# BCAS3 (BCAS3 domain-containing protein), Gallus gallus

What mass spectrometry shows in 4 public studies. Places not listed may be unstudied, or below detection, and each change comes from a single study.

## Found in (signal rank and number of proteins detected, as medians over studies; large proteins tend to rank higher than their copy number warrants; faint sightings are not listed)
• brain  rank 2500 of 6300 (1 study)
• midbrain  rank 3100 of 5800 (1 study)
• DT40 cells  rank 3400 of 6100 (1 study)

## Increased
• chondrogenic micromass cultures from chicken embryonic limb bud chondroprogenitor cells; day 6 vs day 1 of chondrogenic culture: 2.8-fold (n=3)